## ifc – Sphingolipid delta(4)-desaturase DES1, Drosophila melanogaster

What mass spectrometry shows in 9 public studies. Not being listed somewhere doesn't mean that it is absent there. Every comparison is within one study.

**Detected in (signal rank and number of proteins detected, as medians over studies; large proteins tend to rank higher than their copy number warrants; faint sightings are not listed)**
S2R+ cells: rank 1100 of 4200 (1 study)
midgut: rank 1200 of 2400 (1 study)
larva: rank 2300 of 5100 (2 studies, 1500 to 3000)
head: rank 2800 of 5500 (2 studies, 840 to 4700)
prepupa: rank 3400 of 6900 (1 study)
testis: rank 3400 of 5700 (1 study)

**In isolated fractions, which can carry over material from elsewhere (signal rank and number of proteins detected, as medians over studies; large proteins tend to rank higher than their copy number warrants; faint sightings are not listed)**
Kc167 cells, nucleus: rank 92 of 3600 (1 study)
S2 cells, lipid droplets: rank 840 of 4100 (1 study)

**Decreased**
Drosophila S2R+ cells; Virilizer knockdown vs lacZ control knockdown: 1.9x (n=4)